== Uncharacterized protein (MYH11) in Cavia porcellus [H0VCX1] ==

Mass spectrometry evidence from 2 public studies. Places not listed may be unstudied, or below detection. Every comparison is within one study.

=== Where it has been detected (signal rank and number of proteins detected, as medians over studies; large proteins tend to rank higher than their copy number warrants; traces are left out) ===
  choroid: #30 of 6700 (1 study)
  sclera: #51 of 6100 (1 study)

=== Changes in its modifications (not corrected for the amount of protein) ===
  S1964 phosphorylation (XP_003477840.1): left ventricle free wall of guinea pig hearts | aortic constriction plus isoproterenol heart failure vs sham control | 1.8× higher (n=4)